## TG 18:2_16:0_20:1

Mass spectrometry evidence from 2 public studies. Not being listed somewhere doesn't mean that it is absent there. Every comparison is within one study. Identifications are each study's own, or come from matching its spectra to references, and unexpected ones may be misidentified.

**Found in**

blood plasma (Homo sapiens)	1 study
lung (Mus musculus)	1 study
lung (Mus musculus with Mycobacterium tuberculosis)	1 study

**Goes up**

Alport syndrome vs healthy control — blood plasma of adult human donors — 1.7× (n=20)
diabetic kidney disease vs healthy control — blood plasma of adult human donors — 1.7× (n=15)